## KANK1 – ANK_REP_REGION domain-containing protein in Cavia porcellus [A0A286XE39]

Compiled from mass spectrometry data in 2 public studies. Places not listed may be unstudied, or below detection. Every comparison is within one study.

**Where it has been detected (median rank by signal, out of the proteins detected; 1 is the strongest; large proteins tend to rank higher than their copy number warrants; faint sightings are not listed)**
* choroid	#2200 of 6700 (1 study)
* retina	#3400 of 6600 (1 study)
* sclera	#3400 of 6100 (1 study)

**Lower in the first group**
* aortic constriction plus isoproterenol heart failure vs sham control — left ventricle free wall of guinea pig hearts — 1.4-fold (n=4)